## Mus musculus Slc44a1 Choline transporter-like protein 1 [Q6X893]

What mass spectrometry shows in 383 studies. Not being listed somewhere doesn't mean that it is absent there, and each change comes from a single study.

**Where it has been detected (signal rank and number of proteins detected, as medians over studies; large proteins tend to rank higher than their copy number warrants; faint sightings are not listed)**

* corpus callosum — rank 520 of 5100 (2 studies, 240 to 810)
* sciatic nerve — rank 690 of 6400 (5 studies, 560 to 1100)
* dorsal root ganglion — rank 840 of 7900 (3 studies, 740 to 1100)
* brain endothelial cells — rank 880 of 4900 (4 studies, 760 to 1400)
* ventral mesencephalon — rank 510 of 1500 (1 study)
* thalamus — rank 1000 of 5200 (2 studies, 570 to 1400)
* distal colon — rank 1100 of 6000 (1 study)
* striatum — rank 1000 of 4900 (10 studies, middle half 760 to 1700)
* intestinal epithelial cells — rank 1300 of 7300 (1 study)
* colon epithelium (Mus musculus with Citrobacter rodentium) — rank 1200 of 6300 (1 study)
* spinal cord — rank 880 of 3300 (5 studies, 530 to 2400)
* cortex — rank 1000 of 4200 (3 studies, 700 to 1800)
* caudate putamen — rank 600 of 1500 (1 study)
* hypothalamus — rank 1300 of 6000 (7 studies, 790 to 1900)
* medial forebrain bundle — rank 630 of 1500 (1 study)
* intestinal crypt (Paneth cell-enriched) — rank 530 of 1000 (1 study)
* tendon — rank 1100 of 3600 (1 study)
* ventral tegmental area — rank 1000 of 3200 (1 study)
* proximal colon — rank 1400 of 5900 (1 study)
* superior mesenteric artery — rank 950 of 2400 (1 study)
* intestinal villus — rank 630 of 1000 (1 study)
* frontal cortex — rank 1500 of 5400 (2 studies, 420 to 2500)
* cerebellum — rank 1500 of 5500 (9 studies, middle half 960 to 1800)
* nucleus accumbens — rank 790 of 1500 (3 studies, 770 to 1300)
* colon (Mus musculus with Citrobacter rodentium) — rank 1400 of 4700 (1 study)
* hippocampus — rank 1400 of 4300 (40 studies, middle half 870 to 1900)
* hepatoma cells — rank 2000 of 8600 (1 study)
* brainstem — rank 1500 of 5000 (2 studies, 800 to 2200)
* hippocampal slice culture — rank 940 of 1700 (1 study)
* liver sinusoidal endothelial cells — rank 1900 of 6500 (1 study)
* brain — rank 1800 of 5600 (37 studies, middle half 1200 to 2200)
* ileum — rank 1900 of 6100 (1 study)
* kidney glomerulus — rank 2300 of 8800 (1 study)
* Hepa 1-6 cells — rank 2200 of 7800 (1 study)
* cerebral cortex — rank 1800 of 5000 (13 studies, middle half 1200 to 2300)
* back skin dermis — rank 1100 of 1900 (1 study)
* glomeruli — rank 2500 of 9700 (1 study)
* thoracic aorta — rank 2300 of 7900 (1 study)
* jejunum — rank 1900 of 5400 (3 studies, 1500 to 2500)
* dentate gyrus — rank 1600 of 3800 (2 studies, 1400 to 1800)
* small intestine — rank 2200 of 6900 (1 study)
* hippocampal neurons — rank 2300 of 7300 (2 studies, 930 to 3700)
* small intestine epithelium — rank 1800 of 4200 (2 studies, 1700 to 1900)
* aortic root — rank 1400 of 2400 (1 study)
* intestine — rank 2200 of 6000 (4 studies, 1400 to 3800)
* colon epithelial cells — rank 1900 of 4700 (5 studies, 830 to 3200)
* ear dermis — rank 1300 of 2000 (1 study)
* forebrain — rank 2500 of 7600 (1 study)
* subcutaneous adipose tissue — rank 2700 of 8700 (1 study)
* stomach — rank 2600 of 8000 (2 studies)
* gonadal white adipocytes — rank 2500 of 7600 (1 study)
* lymph node fibroblastic reticular cells — rank 1500 of 2800 (1 study)
* hepatocytes — rank 2100 of 5300 (2 studies, 1100 to 3200)
* olfactory bulb — rank 1800 of 3600 (3 studies, 460 to 2100)
* colon — rank 2000 of 4400 (8 studies, middle half 1900 to 2300)
* cortico-hippocampal neurons — rank 1800 of 3800 (1 study)
* cardiac outflow tract — rank 2400 of 6200 (1 study)
* cerebral microvessels — rank 1500 of 2300 (1 study)
* cecum — rank 2000 of 4200 (1 study)
* C2C12 myotubes — rank 2200 of 5300 (2 studies, 1800 to 2700)
* nucleus pulposus — rank 2000 of 4300 (1 study)
* circle of Willis — rank 2000 of 4000 (1 study)
* astrocytes — rank 2600 of 6800 (2 studies, 1900 to 3300)
* neural retina — rank 2500 of 6200 (2 studies, 1600 to 3400)
* visceral adipose tissue — rank 3000 of 8700 (1 study)
* full-grown oocytes — rank 1900 of 3400 (1 study)
* prefrontal cortex — rank 2600 of 6200 (3 studies, 2200 to 3300)
* paw skin — rank 2900 of 6900 (2 studies, 2500 to 3200)
* hippocampal graft (Homo sapiens with Mus musculus) — rank 3000 of 7600 (1 study)
* epididymal white adipose tissue — rank 2900 of 6700 (2 studies, 2600 to 3100)
* gastric epithelial cells — rank 2300 of 4400 (1 study)
* blastocyst — rank 2500 of 5100 (2 studies, 1300 to 3700)
* blood myeloid cells — rank 2700 of 6000 (1 study)
* adipose tissue — rank 2900 of 6500 (1 study)
* cortical astrocytes — rank 2900 of 6500 (1 study)
* lung — rank 2800 of 6300 (14 studies, middle half 2100 to 3800)
* quadriceps muscle — rank 2300 of 4200 (2 studies, 2000 to 2600)
* retina — rank 2800 of 5900 (6 studies, 2100 to 3100)
* MII oocytes — rank 2600 of 5200 (2 studies, 1700 to 3400)
* midbrain — rank 2600 of 5100 (1 study)
* heart left ventricle — rank 2200 of 3600 (2 studies, 1500 to 2800)
* spinal cord macrophages — rank 3300 of 8400 (1 study)
* kidney — rank 2700 of 5800 (16 studies, middle half 2200 to 3000)
* CGR8 cells — rank 2800 of 6000 (1 study)
* pancreatic islets — rank 3100 of 7200 (4 studies, 1000 to 3500)
* late 2-cell embryo — rank 2600 of 5200 (2 studies, 2200 to 3000)
* mesangial cells — rank 2200 of 3500 (1 study)
* liver endothelial cells — rank 2400 of 4100 (1 study)
* NCU10K cells — rank 2200 of 3600 (1 study)
* immortalized bone marrow-derived macrophages — rank 2600 of 4900 (1 study)
* cultured microglia — rank 3200 of 7000 (1 study)
* intestinal organoids — rank 2800 of 5300 (2 studies, 2700 to 2900)
* right atrium — rank 2800 of 5500 (2 studies, 2600 to 3000)
* MIN6 cells — rank 3500 of 8300 (1 study)
* macrophages — rank 2900 of 5500 (2 studies, 2300 to 3500)
* subcutaneous white adipose tissue — rank 3100 of 6100 (3 studies, 2300 to 3800)
* late 1-cell embryo — rank 2900 of 5200 (2 studies, 2200 to 3500)
* RAW264.7 cells — rank 2900 of 5300 (3 studies, 2400 to 3400)
* osteoclasts — rank 2400 of 3400 (1 study)
* large intestine — rank 3500 of 7300 (1 study)
* cardiomyocytes — rank 3100 of 5800 (2 studies, 2600 to 3600)
* embryonic cerebral cortex — rank 3000 of 5300 (1 study)
* pluripotent stem cells — rank 3400 of 7000 (1 study)
* kidney tubules — rank 3200 of 6100 (2 studies, 2700 to 3700)
* microglia — rank 3300 of 6500 (4 studies, 2700 to 4200)
* muscle stem cells — rank 3200 of 5900 (2 studies, 3000 to 3400)
* calvaria — rank 2800 of 4600 (1 study)
* embryonic stem cells — rank 3200 of 5700 (9 studies, middle half 2700 to 3900)
* brown adipose tissue — rank 3100 of 5300 (7 studies, 2200 to 3600)
* pancreatic cancer cells — rank 3600 of 7100 (1 study)
* glomerular endothelial cells — rank 2700 of 4000 (1 study)
* fibroblasts — rank 3400 of 6400 (2 studies, 3200 to 3700)
* glomerulus — rank 3100 of 5100 (4 studies, 1600 to 4000)
* right ventricle — rank 3000 of 4800 (2 studies, 2900 to 3000)
* cortical neurons — rank 3100 of 5100 (2 studies, 2100 to 4100)
* mIMCD3 cells — rank 3200 of 5400 (1 study)
* left atrium — rank 3100 of 5300 (2 studies, 2500 to 3700)
* primary myoblasts — rank 3400 of 6000 (1 study)
* NIH-3T3 cells — rank 3100 of 5300 (4 studies, 1600 to 4400)
* liver-recruited macrophages — rank 3000 of 4600 (1 study)
* heart — rank 3400 of 6000 (5 studies, 2400 to 4300)
* skin fibroblasts — rank 3300 of 5400 (1 study)
* bone marrow-derived macrophages — rank 3600 of 6300 (6 studies, 3100 to 5000)
* skeletal muscle — rank 3700 of 6500 (3 studies, 1100 to 3900)
* embryonic fibroblasts — rank 3800 of 6800 (7 studies, 2700 to 4500)
* C2C12 cells — rank 3900 of 7200 (1 study)
* MH22a cells — rank 3700 of 6300 (1 study)
* pancreas — rank 4000 of 7400 (2 studies, 3900 to 4200)
* left ventricle — rank 3200 of 4700 (2 studies, 3100 to 3200)
* tenocytes — rank 3700 of 6200 (1 study)
* calvarial osteoblasts — rank 3300 of 4800 (1 study)
* B cells — rank 4200 of 7500 (1 study)
* IMG microglial cells — rank 4300 of 7700 (2 studies, 3800 to 4700)
* NSC-34 cells — rank 3900 of 6300 (1 study)
* liver — rank 4000 of 6300 (24 studies, middle half 3200 to 4200)
* spleen — rank 4500 of 8200 (6 studies, 3600 to 5000)
* pancreatic epithelial cells — rank 3700 of 5400 (1 study)
* ovary — rank 4400 of 6900 (2 studies, 4000 to 4800)
* gonadal adipose tissue — rank 4400 of 6400 (1 study)
* thymus — rank 4900 of 7900 (2 studies, 4800 to 5000)
* bone marrow — rank 4900 of 7600 (2 studies, 4300 to 5400)
* testis — rank 5100 of 8400 (3 studies, 4500 to 5900)
* primary neurons — rank 6400 of 9200 (1 study)

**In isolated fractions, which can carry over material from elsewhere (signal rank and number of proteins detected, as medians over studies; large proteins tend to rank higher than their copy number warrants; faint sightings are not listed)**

* brain, myelin — rank 46 of 640 (5 studies, 30 to 94)
* brain and spinal cord, myelin — rank 200 of 4400 (1 study)
* blood serum, extracellular vesicles (Mus musculus with Leishmania infantum) — rank 59 of 280 (1 study)
* sciatic nerve, myelin — rank 120 of 1000 (1 study)
* HCA1 hepatocellular carcinoma cells, extracellular vesicles — rank 100 of 560 (1 study)
* RAW264.7 cells, exosomes — rank 160 of 790 (1 study)
* embryonic stem cells, cell surface — rank 190 of 1000 (1 study)
* brain, extracellular vesicles — rank 320 of 2100 (3 studies, 260 to 570)
* striatum, synaptosomes — rank 630 of 7800 (1 study)
* spinal cord, insoluble fraction — rank 450 of 3800 (1 study)
* M1 myeloid leukemia cells, cell surface — rank 210 of 800 (1 study)
* brain, membranes — rank 650 of 3900 (3 studies, 460 to 660)
* hippocampus, synaptosomes — rank 1200 of 8100 (1 study)
* induced regulatory T cells, cell surface — rank 660 of 2400 (1 study)
* cerebral cortex, synaptosomes — rank 1400 of 8100 (1 study)
* brain microvessels, microvascular fragments — rank 1700 of 9100 (1 study)
* lung, nuclear extract — rank 1800 of 7400 (1 study)
* mesothelial cells, membranes — rank 1800 of 6000 (1 study)
* cerebral cortex, synaptoneurosomes — rank 2500 of 8600 (1 study)

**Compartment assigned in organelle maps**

* plasma membrane — E14TG2a cells

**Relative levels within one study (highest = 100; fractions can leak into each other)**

* brain 100, kidney 29, liver 16
* lung 100, kidney 55
* cultured microglia 100, microglia 44, BV-2 cells 15
* brain 100, kidney 35, liver 26
* brain 100, large intestine 31, spleen 30, subcutaneous white adipose tissue 29, down to stomach 16
* sciatic nerve 100, dorsal spinal cord 69, dorsal root ganglion 68, paw skin 10
* tectum 100, striatum 97, septum 95, cerebellum 63, down to olfactory bulb 41
* fractions of 4T1 cells: small extracellular vesicles 100, motile vesicles 86, 2800 g pellet 44, large extracellular vesicles 32, down to blebbisomes 29

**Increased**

* trametinib plus nintedanib (7 days) vs untreated, in secreted proteins in concentrated culture supernatant of mouse 9091 pancreatic cancer cells: 2.3x (n=3)
* MYCi361 vs untreated, both activated, in primary B cells from mouse lymph nodes: 1.7x (n=3)
* blastocyst vs full-grown oocyte, in blastocysts from C57BL/6J female x PWK/PhJ male mice, cultured in vitro from 8-cell embryos vs full-grown oocytes of C57BL/6J female mice: 3.2x (n=2)
* Compound 27 Elovl1 inhibitor (5 days) vs vehicle, in cytoplasmic fraction of bone marrow cells from INR leukemic mice co-cultured with bone marrow endothelial cells: 1.8x (n=3)
* Compound 27 Elovl1 inhibitor (7 days) vs vehicle, in membrane fraction of bone marrow cells from INR leukemic mice co-cultured with bone marrow endothelial cells: 1.5x (n=3)
* aged vs postnatal day 25, in brain of mice: 3x (n=3)
* 4 weeks vs 1 week of age, in brain of C57BL/6J mice: 5.3x (n=9)
* 3 months vs 1 month old, wild type, in crude synaptic vesicle fraction from brains of mice: 1.8x (n=3)
* 2i + LIF medium vs serum + LIF medium, in 46C mouse embryonic stem cells: 1.7x (n=2)
* Elp3 knockout vs control, both DMSO, in mouse EPP2 pancreatic cancer cells with doxycycline-induced Cas9: 1.6x (n=5)
* 18 months vs 10 weeks of age, in frontal cortex of wild-type mice: 2.2x (n=4)
* Kdm5b knockout pool vs wild type, in immortalized adult-derived mouse microglial (IMG) cells: 2.3x (n=3)
* Kdm5b knockout pool vs wild type, both untreated, in immortalized adult-derived mouse microglial (IMG) cells: 2x (n=3)
* Kdm5b knockout pool vs wild type, both with 50 mM ethanol for 24 h, in immortalized adult-derived mouse microglial (IMG) cells: 2.1x (n=3)
* Kdm5b knockout pool vs wild type, both with interleukin-4 for 24 h, in immortalized adult-derived mouse microglial (IMG) cells: 2.9x (n=3)
* HPRT1 DsiRNA lipid nanoparticles vs no lipid nanoparticles, wild type, in liver of mice: 4.7x (n=3)
* C26 tumour-bearing cachexia vs PBS control, both vehicle-treated, in liver of adult male CD2F1 mice: 2x (n=4)
* day 21 vs day 7 of osteogenic differentiation, in matrix vesicles isolated from extracellular matrix of MC3T3-E1 mouse osteoblast cultures: 1.4x (n=3)
* postnatal day 10 vs day 5, in oocytes isolated from mouse ovaries: 2.5x (n=6)

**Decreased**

* obese vs lean mice, SEC-isolated AdEVs, in adipocyte-derived extracellular vesicles from epididymal white adipose tissue of male C57BL/6J mice, isolated by size-exclusion chromatography: 2.4x (n=4)
* LPS and IL-4 (24 h) vs naive, in CD19+ B cells sorted from lymph nodes of adult C57BL/6 mice: 3.2x (n=3)
* TLR9 ligand added vs none, in wild-type B cells stimulated with anti-IgM and anti-CD40, in splenic CD23+ B cells from mice, purified and stimulated in vitro: 1.7x (n=4)
* TLR9 ligand added vs none, in Rock1 knockout B cells stimulated with anti-IgM and anti-CD40, in splenic CD23+ B cells from mice, purified and stimulated in vitro: 1.7x (n=4)
* voluntary wheel running vs sedentary, female mice at ZT4, in biceps femoris muscle of young mice: 2.5x (n=3)
* Emc3 knockout vs floxed control, in brown adipose tissue of mice: 3.4x (n=3)
* interferon gamma vs untreated, in cultured Kras-driven mouse cancer cells (PMXS vector control line): 1.3x (n=3)
* DSS-induced colitis vs healthy control, in colon of adult C57BL/6 mice: 2x (n=2)
* DSS colitis day 80 vs healthy, in decellularized extracellular matrix of colon from mice: 2.5x (n=5)
* wild-type C. rodentium-attached cells (6 dpi) vs uninfected, in EpCAM+ colonic epithelial cells sorted from distal colon of C57BL/6 mice: 1.5x (n=3)
* CRM12 C. rodentium-attached cells (6 dpi) vs uninfected, in EpCAM+ colonic epithelial cells sorted from distal colon of C57BL/6 mice: 1.4x (n=3)
* day 3 vs day 0 of reprogramming, CYLD-deficient, in mouse embryonic fibroblasts and early iPSC colonies during reprogramming with Yamanaka factors: 1.9x (n=3)
* 48 h of epiblast-like cell induction vs untreated, in mouse embryonic stem cells (E14TG2a) differentiated towards epiblast-like cells: 3x (n=4)
* 72 h of epiblast-like cell induction vs untreated, in mouse embryonic stem cells (E14TG2a) differentiated towards epiblast-like cells: 3x (n=4)
* epiblast-like stem cells (72 h) vs 2iL ground state, in mouse E14Tg2a embryonic stem cells: 2.5x (n=3)
* 2iL to serum/LIF for 3 days vs 2iL, in mouse E14Tg2a embryonic stem cells: 2.3x (n=3)
* 2iL to serum/LIF for 7 days vs 2iL, in mouse E14Tg2a embryonic stem cells: 2.5x (n=3)
* epiblast-like cells (48 h differentiation) vs naive embryonic stem cells, both wild type, in epiblast-like cells differentiated for 48 h from mouse J1 embryonic stem cells vs naive mouse J1 embryonic stem cells cultured in 2i/LIF: 4.1x (n=3)
* 48 h vs 0 h, in mouse embryonic stem cell-derived gastruloids: 2.5x (n=3)
* 72 h vs 0 h, in mouse embryonic stem cell-derived gastruloids: 3x (n=3)
* 96 h vs 0 h, in mouse embryonic stem cell-derived gastruloids: 4.1x (n=3)
* 120 h vs 0 h, in mouse embryonic stem cell-derived gastruloids: 2.2x (n=3)
* medium from Atg7 knockout adipocytes vs medium from wild type adipocytes, both on high-fat diet, in medium conditioned for 24 h by gonadal white adipose tissue adipocytes from high-fat-diet-fed mice: 1.5x (n=4)
* interleukin-4 (24 h) vs untreated, in wild type cells, in immortalized adult-derived mouse microglial (IMG) cells: 1.9x (n=3)
* wild-type Citrobacter rodentium infection vs uninfected, in intestinal epithelial cells isolated from the colon of mice: 1.6x (n=2)
* CDAHFD vs regular chow, in liver of mice: 1.8x (n=6)
* liver-specific Lonp1 knockout vs wild type, in liver of mice: 1.8x (n=3)
* high-fat diet vs normal chow diet, in liver of mice: 1.9x (n=8)
* low arginine vs normal arginine medium, both with DMSO, in mouse MBEC4 brain microvascular endothelial cells: 1.8x (n=3)
* low arginine vs normal arginine medium, both with GCN2iB, in mouse MBEC4 brain microvascular endothelial cells: 1.7x (n=3)
* valinomycin vs vehicle, in mouse NIH-3T3 fibroblasts: 2.7x (n=3)
* 24 h 2D culture of primary hepatocytes vs whole liver, in primary hepatocytes isolated from liver of adult male C57BL/6NTac mice and 2D-cultured vs liver of adult male C57BL/6NTac mice: 4.4x (n=8)
* IFN-γ and LPS (24 h) vs untreated, in mouse RAW264.7 macrophage cell line: 2.1x (n=3, technical repeats)
* LPS vs untreated, in ROSA control knockout cells, in RAW264.7-Dox-Cas9 mouse macrophage cells with Cas9 induced by doxycycline: 1.7x (n=3)
* Mov10l1 conditional knockout vs littermate control, in testes of adult mice: quantified only in Control (n=5)
* high-fat diet vs control diet, in visceral white adipose tissue of adult male C57BL/6 mice: 1.8x (n=6)
* high-fat diet in low responders vs control diet, in visceral white adipose tissue of adult male C57BL/6 mice: 1.7x (n=6)

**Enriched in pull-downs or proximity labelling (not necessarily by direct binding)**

* astrocyte TurboID endfoot pull-down vs tdTomato control pull-down, both PBS-injected, in streptavidin pull-downs of biotinylated proteins from isolated cortical blood vessels of adult mice with astrocyte-specific AAV expression: 5.4x (n=3)
* astrocyte TurboID endfoot pull-down vs tdTomato control pull-down, both LPS-injected, in streptavidin pull-downs of biotinylated proteins from isolated cortical blood vessels of adult mice with astrocyte-specific AAV expression: 13x (n=3)
* lock-HRP conjugate vs unlinked lock and HRP mixture, on pMHC N4 probes, in streptavidin pull-downs of biotin-tagged proteins from OT-1 CD8+ T cells on DNA tension probe surfaces presenting pMHC N4: 9x (n=3)
* 10 µM sterculic acid vs vehicle, both after 100 ng/mL LPS for 24 h, in streptavidin pull-downs of biotin-tetrazine clicked proteins from mouse DC2.4 dendritic cells: 2.1x (n=3)
* PSD95-TurboID in stratum oriens vs control TurboID, in biotinylated proteins captured from hippocampal CA1 of mice: 2.8x (n=4)
* hydroxylamine-treated vs no-hydroxylamine control, LPS-stimulated cells, in acyl-biotin exchange pull-downs from immortalized mouse bone marrow-derived macrophages: quantified only in LPS HA+ (n=3)

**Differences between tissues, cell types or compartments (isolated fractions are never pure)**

* MoVes vs large EVs, in extracellular vesicles from mouse 4T1 breast cancer cells: 2.2x higher (n=3)
* brain capillary fraction vs whole brain lysate, in Mus musculus: 3.5x higher (n=4)
* isolated brain endothelial cells vs full brain tissue, in Mus musculus: 2x lower (n=4)
* distal vs proximal colon epithelium, in Mus musculus: 1.9x higher (n=4)
* kidney vs brain, in Mus musculus: 3.5x lower (n=2)
* kidney vs brain, in Mus musculus: 2.9x lower (n=2)
* liver vs brain, in Mus musculus: 6.3x lower (n=2)
* liver vs brain, in Mus musculus: 3.9x lower (n=2)
* lung vs kidney, in Mus musculus: 1.6x higher (n=3)
* lung vs liver, ZT7, in Mus musculus nuclear extract: 3.7x higher (n=3)
* lung vs liver, ZT10, in Mus musculus nuclear extract: 4.7x higher (n=3)
* mesangial cells vs endothelial cells, in Mus musculus: 1.6x higher (n=5)
* epithelial cell-enriched fraction vs whole jejunum tissue, in Mus musculus: 1.9x higher (n=9)
* TIS vs parental cell lysate, in Mus musculus T-cell blasts: 10x higher (n=3)
* tendon vs central muscle, in soleus muscle of mice, dissected into parts: 12x higher (n=4)
* tendon vs muscle-tendon junction, in soleus muscle of mice, dissected into parts: 6.8x higher (n=4)